## prfA – Peptide chain release factor RF1 in Escherichia coli

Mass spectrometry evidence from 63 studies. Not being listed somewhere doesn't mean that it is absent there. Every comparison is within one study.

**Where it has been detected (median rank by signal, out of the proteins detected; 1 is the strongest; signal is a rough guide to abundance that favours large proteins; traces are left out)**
cultured cells (Escherichia coli with Escherichia virus T7) [#530 of 2700 (1 study)]
cultured cells (Escherichia coli with Piromyces finnis) [#420 of 1600 (1 study)]
cultured cells [#840 of 1800 (56 studies, middle half 690 to 980)]
cultured cells (Escherichia coli with Escherichia phage hildybeyeler) [#980 of 2400 (1 study)]
cultured cells (Escherichia coli with Eggerthella lenta) [#840 of 1300 (1 study)]
biofilm [#1200 of 2100 (2 studies, 1100 to 1300)]

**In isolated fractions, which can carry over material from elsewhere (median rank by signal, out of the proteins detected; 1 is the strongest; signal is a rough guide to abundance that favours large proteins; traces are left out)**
cultured cells, 40S particles [#140 of 1000 (1 study)]
cultured cells, 30S ribosomal particles [#190 of 1000 (1 study)]
cultured cells, 50S ribosomal particles [#200 of 860 (1 study)]
cultured cells, 20S particles [#280 of 1100 (1 study)]

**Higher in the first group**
editing-deficient IleRS vs wild-type IleRS, both with clpB deletion and norvaline added, in Escherichia coli K-12 cells: 1.5x (n=4)
90 min outgrowth vs stationary phase (0 min), in Escherichia coli K-12 cells growing in LB: 1.8x (n=2)
miaA deletion vs wild type, in extraintestinal pathogenic Escherichia coli strain UTI89 grown in LB to mid-log phase: 1.7x (n=3)
early stationary phase vs exponential phase, in OOPS interphase (protein-RNA adducts) from UV-cross-linked Escherichia coli K-12 DH5α cells grown in M9LB medium: 1.4x (n=3)
nitroxoline-resistant mutant M10 vs wild type, in Escherichia coli ATCC 25922 grown to early stationary phase in Mueller-Hinton broth: 2.3x (n=4)
evolved K4Me2 vs K4e parental strain, in engineered formatotrophic Escherichia coli K4 strains: 2x (n=3)

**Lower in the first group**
periplasmic hGH production (PhoA signal peptide) vs empty vector, in Escherichia coli W3110 Δrha cells carrying a rhamnose-inducible expression vector, grown in LB: quantified only in empty vector (n=3)
aerobic vs anaerobic growth, wild type, in Escherichia coli K-12 MG1655 cells grown in MOPS glucose minimal medium: 1.5x (n=3)
20S particles vs 30S particles, both in rneΔMTS strain, in 20S particles from sucrose gradients of Escherichia coli K-12 cells vs 30S ribosomal particles from sucrose gradients of Escherichia coli K-12 cells: 2.3x (n=3)